== ACTN1 – Alpha-actinin-1 in Homo sapiens (entries 1 to 257 of 1545) ==

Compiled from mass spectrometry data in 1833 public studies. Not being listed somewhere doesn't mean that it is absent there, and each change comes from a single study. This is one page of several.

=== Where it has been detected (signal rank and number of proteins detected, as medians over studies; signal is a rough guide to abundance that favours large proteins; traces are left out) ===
  A431/CCKBR cells — rank 5 of 3500 (1 study)
  fibroblasts (Homo sapiens with Human betaherpesvirus 5) — rank 9 of 6900 (1 study)
  occipital artery — rank 8 of 4200 (1 study)
  lentoid bodies — rank 15 of 8700 (1 study)
  temporal artery — rank 11 of 4200 (1 study)
  cerebral thrombus — rank 4 of 530 (1 study)
  BJ-5ta cells — rank 14 of 6400 (1 study)
  HFFF-TERT fibroblasts (Homo sapiens with Vaccinia virus) — rank 16 of 6900 (2 studies, 15 to 17)
  HFFF-TERT fibroblasts — rank 16 of 6900 (2 studies)
  platelets — rank 11 of 3100 (7 studies, 5 to 49)
  kidney tubular epithelial cells — rank 20 of 9200 (1 study)
  meibomian gland carcinoma cells — rank 14 of 3800 (1 study)
  bronchial epithelial cells (Homo sapiens with Severe acute respiratory syndrome-related coronavirus) — rank 18 of 5400 (1 study)
  bronchial epithelial cells (Homo sapiens with Severe acute respiratory syndrome coronavirus 2) — rank 18 of 5400 (1 study)
  fibroblasts (Homo sapiens with Murine respirovirus) — rank 22 of 7300 (1 study)
  fibroblasts (Homo sapiens with human cytomegalovirus) — rank 24 of 6600 (1 study)
  limbal epithelial stem cells — rank 19 of 4100 (1 study)
  cancer-associated fibroblasts — rank 24 of 6700 (2 studies, 20 to 29)
  Hs 578T cells — rank 22 of 5600 (2 studies, 5 to 40)
  urothelial cells (Homo sapiens with BK polyomavirus) — rank 26 of 7500 (1 study)
  urothelial cells — rank 26 of 7500 (1 study)
  astrocytes — rank 19 of 4000 (3 studies, 15 to 28)
  HBLAK cells — rank 15 of 2400 (1 study)
  fibroblasts — rank 24 of 5700 (6 studies, 6 to 360)
  internal thoracic artery endothelial cells — rank 18 of 3000 (1 study)
  bone marrow mesenchymal stromal cells — rank 24 of 4800 (2 studies, 9 to 39)
  cultured breast cell line — rank 29 of 6900 (1 study)
  organotypic epidermis — rank 29 of 6700 (1 study)
  coronary artery smooth muscle cells — rank 22 of 3600 (2 studies, 20 to 23)
  HFFF-TERT fibroblasts (Homo sapiens with Human betaherpesvirus 5) — rank 30 of 7000 (2 studies, 12 to 48)
  HMC3 cells — rank 32 of 8100 (2 studies, 15 to 50)
  TIG-3 cells — rank 30 of 6700 (1 study)
  blood platelets — rank 19 of 2600 (4 studies, 10 to 32)
  BLM cells — rank 33 of 7700 (1 study)
  ARPE-19 cells — rank 30 of 6600 (2 studies, 15 to 46)
  colon submucosa/wall — rank 21 of 3000 (1 study)
  low-density neutrophils — rank 22 of 3200 (1 study)
  MRC-5 cells (Homo sapiens with Simian adenovirus Y25 with Severe acute respiratory syndrome coronavirus 2) — rank 30 of 5900 (1 study)
  PSN1 cells — rank 37 of 8900 (1 study)
  SK-HEP-1 cells — rank 24 of 3600 (1 study)
  SK-MEL-147 cells — rank 36 of 8000 (1 study)
  MRC-5 cells — rank 24 of 3500 (3 studies, 19 to 30)
  OVCAR-8 cells — rank 32 of 6000 (3 studies, 29 to 39)
  THP-1 macrophages (Homo sapiens with Vaccinia virus) — rank 35 of 7200 (1 study)
  femoral artery — rank 25 of 3600 (1 study)
  C-28/I2 cells — rank 26 of 3800 (1 study)
  HFFF-TERT fibroblasts (Homo sapiens with human cytomegalovirus) — rank 32 of 5800 (1 study)
  HUVEC-CS cells — rank 33 of 5900 (1 study)
  iPSC-derived myoblasts — rank 33 of 5700 (1 study)
  hepatic stellate cells — rank 35 of 6400 (1 study)
  N/TERT keratinocytes — rank 30 of 4700 (1 study)
  SCC-25 cells — rank 25 of 3300 (1 study)
  brain microvascular endothelial cells — rank 31 of 4900 (5 studies, 29 to 100)
  menstrual blood-derived mesenchymal stem cells — rank 16 of 1300 (1 study)
  umbilical artery — rank 10 of 500 (1 study)
  HPNE cells — rank 23 of 2600 (2 studies, 19 to 27)
  HFF-1 cells (Homo sapiens with Human betaherpesvirus 5) — rank 32 of 5100 (1 study)
  astrocytes (Homo sapiens with Severe acute respiratory syndrome coronavirus 2) — rank 34 of 5600 (1 study)
  DKFZ-BT66 cells — rank 35 of 5700 (1 study)
  A1847 cells — rank 31 of 4400 (1 study)
  VM-Cub-1 cells — rank 23 of 2400 (1 study)
  myoblasts (Homo sapiens with Zika virus) — rank 27 of 3300 (1 study)
  ACH-3P cells — rank 24 of 2600 (1 study)
  SCC13 cells — rank 32 of 4400 (1 study)
  appendix — rank 22 of 2000 (1 study)
  RPTEC/TERT1 cells — rank 31 of 4000 (1 study)
  trophectoderm stem cells — rank 27 of 3000 (1 study)
  NCI-H1975 cells — rank 37 of 5500 (2 studies, 15 to 59)
  HBEC3-KT cells — rank 34 of 4600 (1 study)
  SW1990 cells — rank 42 of 7000 (1 study)
  LX-2 cells — rank 44 of 7300 (2 studies, 31 to 56)
  HFF-1 cells — rank 36 of 4700 (4 studies, 29 to 70)
  AGS cells — rank 38 of 5300 (3 studies, 12 to 59)
  SQ20B cells — rank 31 of 3200 (1 study)
  PNT1A cells — rank 40 of 5300 (1 study)
  HFF cells infected with parasites (Toxoplasma gondii with Homo sapiens) — rank 35 of 4000 (1 study)
  proximal tubular epithelial cells — rank 44 of 6400 (1 study)
  EA.hy926 cells — rank 49 of 7900 (2 studies, 33 to 65)
  keratinocytes — rank 35 of 4000 (5 studies, 20 to 46)
  N/TERT-1 keratinocytes — rank 46 of 6900 (1 study)
  SW1710 cells — rank 28 of 2500 (1 study)
  renal proximal tubular epithelial cells — rank 49 of 7500 (1 study)
  DKFZ-BT40 cells — rank 43 of 5600 (1 study)
  placenta barrier model — rank 48 of 7000 (1 study)
  leukocytes — rank 17 of 880 (1 study)
  bone marrow stromal stem cells — rank 35 of 3700 (1 study)
  gingival fibroblasts (Homo sapiens with Human alphaherpesvirus 1) — rank 42 of 5200 (1 study)
  foreskin fibroblasts — rank 32 of 3000 (3 studies, 23 to 75)
  renal proximal tubular epithelial cells (Homo sapiens with BK polyomavirus) — rank 51 of 7500 (1 study)
  mesangial cells — rank 49 of 6800 (1 study)
  naive T cells — rank 44 of 5400 (1 study)
  astrocytes (Homo sapiens with Human immunodeficiency virus 1 with Severe acute respiratory syndrome coronavirus 2) — rank 45 of 5600 (1 study)
  thoracic aorta — rank 50 of 6800 (1 study)
  Patu-T cells — rank 32 of 2800 (1 study)
  hCMEC/D3 cells — rank 46 of 5500 (2 studies, 44 to 47)
  endometrial stromal cells — rank 22 of 1300 (1 study)
  DAOY cells — rank 48 of 5900 (2 studies, 40 to 57)
  BxPC-3 cells — rank 34 of 2800 (4 studies, 31 to 85)
  1BR3-hTERT cells — rank 55 of 7400 (1 study)
  bone marrow stromal cells — rank 34 of 2800 (2 studies, 26 to 42)
  UPMM2 cells — rank 35 of 3000 (1 study)
  SGBS preadipocytes — rank 33 of 2600 (1 study)
  adipose-derived stem cells — rank 36 of 3100 (1 study)
  dental pulp stem cells — rank 43 of 4400 (1 study)
  urothelial tumor cells — rank 40 of 3700 (1 study)
  BT12 cells — rank 32 of 2400 (1 study)
  iPSC-derived astrocytes (Homo sapiens with JC polyomavirus) — rank 58 of 7600 (1 study)
  hTERT RPE-1 cells — rank 57 of 7100 (3 studies, 43 to 140)
  MDA-MB-231-LM2 cells — rank 51 of 5600 (1 study)
  pancreatic cancer cell lines — rank 41 of 3500 (1 study)
  peripheral blood mononuclear cells — rank 54 of 5900 (5 studies, 14 to 1700)
  UPMM3 cells — rank 40 of 3200 (1 study)
  thymus — rank 39 of 3100 (1 study)
  medulla-derived Silk-Ovarioids — rank 17 of 580 (1 study)
  HFF-1 cells (Homo sapiens with Monkeypox virus) — rank 39 of 3000 (1 study)
  GAMG cells — rank 60 of 7000 (2 studies, 33 to 86)
  A431 cells — rank 56 of 6200 (4 studies, 18 to 210)
  dermal fibroblasts — rank 52 of 5300 (10 studies, middle half 26 to 72)
  valve interstitial cells — rank 63 of 7600 (1 study)
  premotor cortex — rank 44 of 3700 (1 study)
  BJ fibroblasts — rank 37 of 2500 (1 study)
  uterosacral ligament — rank 22 of 870 (1 study)
  HFFF2 cells — rank 61 of 6700 (1 study)
  dermal lymphatic endothelial cells — rank 51 of 4600 (1 study)
  PC-3 cells — rank 54 of 5200 (11 studies, middle half 19 to 150)
  2102Ep cells — rank 43 of 3200 (1 study)
  paraganglioma — rank 45 of 3500 (1 study)
  Hs68 cells — rank 26 of 1200 (1 study)
  blood neutrophils — rank 46 of 3500 (10 studies, middle half 37 to 81)
  HK-2 cells (Homo sapiens with Severe acute respiratory syndrome coronavirus 2) — rank 51 of 4300 (1 study)
  BPH1 cells — rank 31 of 1600 (1 study)
  bone marrow mesenchymal progenitor cells — rank 46 of 3500 (1 study)
  osteoblasts — rank 66 of 7100 (1 study)
  infrarenal aorta — rank 38 of 2300 (1 study)
  adipocytes — rank 49 of 3700 (2 studies, 47 to 51)
  WM239A cells — rank 68 of 7200 (1 study)
  JSQ-3 cells — rank 46 of 3300 (1 study)
  SK-N-SH cells (Homo sapiens with Severe acute respiratory syndrome coronavirus 2) — rank 55 of 4600 (1 study)
  endometrium — rank 51 of 4000 (1 study)
  peripheral blood leukemia cells — rank 61 of 5600 (3 studies, 48 to 170)
  dermal microvascular endothelial cells — rank 66 of 6700 (2 studies, 33 to 100)
  ERα-CALUX cells — rank 56 of 4700 (1 study)
  RPE1 cells — rank 46 of 3000 (6 studies, 17 to 150)
  WI-38 cells — rank 42 of 2500 (1 study)
  OKF6/TERT1 cells — rank 54 of 4100 (1 study)
  bladder cancer cell lines — rank 59 of 4900 (1 study)
  AC16 cells (Homo sapiens with Severe acute respiratory syndrome coronavirus 2) — rank 56 of 4400 (1 study)
  THP-1 cells (Homo sapiens with Mycobacterium marinum) — rank 47 of 3100 (1 study)
  myoblasts — rank 44 of 2700 (2 studies, 29 to 60)
  skin fibroblasts — rank 55 of 3900 (8 studies, middle half 32 to 140)
  cervical squamous cell carcinoma cells — rank 70 of 6300 (1 study)
  podocytes — rank 46 of 2700 (2 studies, 36 to 55)
  iPSC-derived endothelial cells — rank 73 of 6700 (1 study)
  low-grade serous ovarian cancer cells — rank 52 of 3400 (1 study)
  cardiac fibroblasts — rank 51 of 3200 (2 studies, 18 to 84)
  neutrophils — rank 49 of 2900 (5 studies, 8 to 95)
  cortex-derived Silk-Ovarioids — rank 22 of 580 (1 study)
  gastric tumor stroma — rank 36 of 1500 (1 study)
  urothelial tumoroids — rank 57 of 3800 (1 study)
  exocrine pancreas parenchyma — rank 46 of 2500 (1 study)
  cultured adipocytes — rank 72 of 6000 (1 study)
  LN-229 cells — rank 42 of 2000 (2 studies, 34 to 49)
  umbilical cord blood — rank 44 of 2200 (1 study)
  SW480 and SW620 cells — rank 57 of 3700 (1 study)
  pancreatic tumor — rank 70 of 5100 (4 studies, 21 to 86)
  prostate — rank 50 of 2500 (5 studies, 16 to 500)
  HUVEC — rank 78 of 6000 (7 studies, 12 to 200)
  TEX cells — rank 83 of 6800 (1 study)
  U2OS cells — rank 70 of 4800 (20 studies, middle half 34 to 99)
  left atrial appendage — rank 48 of 2200 (1 study)
  SiHa cells — rank 39 of 1400 (1 study)
  HCA2 fibroblasts — rank 46 of 2000 (1 study)
  iris — rank 56 of 2800 (1 study)
  Tig120 fibroblasts — rank 63 of 3500 (1 study)
  NCI-H1650 cells — rank 62 of 3300 (1 study)
  NCI-H1568 cells — rank 91 of 7200 (1 study)
  SiHa cells (Homo sapiens with Human papillomavirus type 16) — rank 68 of 3900 (1 study)
  3D bone model — rank 63 of 3300 (1 study)
  white blood cells — rank 50 of 2100 (2 studies, 37 to 63)
  451Lu cells — rank 69 of 4000 (1 study)
  hTERT-BJ-5ta fibroblasts — rank 53 of 2300 (1 study)
  liver endothelial cells — rank 100 of 8400 (1 study)
  HPDE cells — rank 56 of 2500 (1 study)
  MM6 cells — rank 86 of 5900 (1 study)
  PC-3 and PC-3M cells — rank 58 of 2600 (1 study)
  lung tumor — rank 78 of 4700 (5 studies, 54 to 230)
  143B cells — rank 77 of 4500 (1 study)
  retinal pigment epithelium — rank 97 of 7100 (1 study)
  BeWo b30 cells — rank 73 of 4000 (1 study)
  SNU-C5 cells (Homo sapiens with Escherichia coli) — rank 110 of 9100 (1 study)
  A549-hACE2 cells (Homo sapiens with Severe acute respiratory syndrome coronavirus 2) — rank 95 of 6700 (1 study)
  liver sinusoidal endothelial cells — rank 96 of 6800 (1 study)
  tumor pericytes — rank 87 of 5600 (1 study)
  cartilage chondrocytes — rank 65 of 3100 (1 study)
  KGN cells — rank 75 of 4100 (3 studies, 29 to 93)
  mammary epithelial and breast cancer cell lines — rank 77 of 4300 (1 study)
  Mono-Mac-6 cells — rank 91 of 6000 (1 study)
  T24 cells — rank 78 of 4400 (4 studies, 38 to 590)
  pericytes (Homo sapiens with Human immunodeficiency virus 1 with Severe acute respiratory syndrome coronavirus 2) — rank 96 of 6500 (1 study)
  blood outgrowth endothelial cells — rank 110 of 8300 (1 study)
  OECM-1 cells — rank 98 of 6700 (1 study)
  pancreatic tumor stroma — rank 53 of 1900 (1 study)
  Panc 10.05 cells — rank 90 of 5500 (1 study)
  glioblastoma stem cells — rank 66 of 2900 (2 studies, 62 to 70)
  SNU-C5 cells — rank 110 of 8000 (1 study)
  pleura — rank 91 of 5500 (1 study)
  luminal progenitor cells — rank 94 of 5800 (1 study)
  BT-474 cells — rank 95 of 5800 (4 studies, 33 to 330)
  A549-hACE2 cells — rank 100 of 6700 (1 study)
  kidney endothelial cells — rank 120 of 8500 (1 study)
  NT2-D1 cells — rank 88 of 4800 (1 study)
  1411H cells — rank 58 of 2100 (1 study)
  HGEK-16 gingival keratinocytes — rank 71 of 3100 (1 study)
  SNU-387 cells — rank 100 of 6300 (2 studies, 87 to 120)
  pancreatic neuroendocrine neoplasm — rank 110 of 7000 (1 study)
  LM2 cells — rank 110 of 7400 (1 study)
  HepAD38 cells — rank 86 of 4400 (1 study)
  H1299 cells — rank 110 of 7300 (3 studies, 32 to 380)
  memory T cells — rank 97 of 5500 (1 study)
  metastatic pancreatic ductal adenocarcinoma tumor — rank 110 of 7000 (1 study)
  1321N1 cells — rank 140 of 11000 (1 study)
  endothelial cells — rank 68 of 2700 (2 studies, 56 to 79)
  WPMY-1 cells — rank 73 of 3100 (1 study)
  CFPAC-1 cells — rank 64 of 2300 (1 study)
  A549 cells (Homo sapiens with Human adenovirus C serotype 5) — rank 100 of 5600 (1 study)
  A-498 cells — rank 120 of 7400 (1 study)
  A549 cells (Homo sapiens with Simian adenovirus Y25 with Severe acute respiratory syndrome coronavirus 2) — rank 110 of 6400 (1 study)
  WM-266-4 cells — rank 67 of 2500 (1 study)
  SU.86.86 cells — rank 120 of 7900 (1 study)
  cardiac endothelial cells — rank 120 of 8400 (1 study)
  craniopharyngioma — rank 82 of 3600 (1 study)
  ovarian tumor — rank 120 of 7300 (3 studies, 97 to 920)
  pelvis — rank 100 of 5400 (1 study)
  pericytes (Homo sapiens with Severe acute respiratory syndrome coronavirus 2) — rank 110 of 6500 (1 study)
  A549 cells (Homo sapiens with Influenza B virus) — rank 100 of 5300 (1 study)
  HGEK-16 gingival keratinocytes (Homo sapiens with Aggregatibacter actinomycetemcomitans) — rank 80 of 3300 (1 study)
  RCC4 cells — rank 110 of 6300 (1 study)
  NCI-H2030 cells — rank 110 of 5600 (2 studies, 73 to 140)
  umbilical vein endothelial cells — rank 90 of 4100 (6 studies, 59 to 220)
  BT40 cells — rank 96 of 4600 (1 study)
  mitral valve — rank 61 of 1900 (2 studies, 53 to 69)
  JJN-3 cells — rank 130 of 8400 (1 study)
  HCC38 cells — rank 44 of 960 (1 study)
  BT-549 cells — rank 110 of 5900 (4 studies, 16 to 390)
  ML-2 cells — rank 110 of 5800 (1 study)
  NCH82 cells — rank 73 of 2600 (1 study)
  iPSC-derived astrocytes — rank 120 of 6800 (4 studies, 61 to 220)
  U251 cells — rank 110 of 5400 (3 studies, 64 to 740)
  lung endothelial cells — rank 130 of 8500 (1 study)
  MDA-MB-231 cells — rank 93 of 4200 (39 studies, middle half 61 to 140)
  THP-1 macrophages — rank 100 of 4800 (11 studies, middle half 38 to 210)
  low-grade serous ovarian carcinoma cell lines — rank 110 of 5500 (1 study)
  H1975 cells — rank 81 of 3000 (1 study)
  SUM159PT cells — rank 110 of 5600 (6 studies, 71 to 480)
  wound fluid — rank 41 of 750 (1 study)
  SET-2 cells — rank 120 of 5900 (1 study)
  synovial membrane — rank 120 of 7000 (1 study)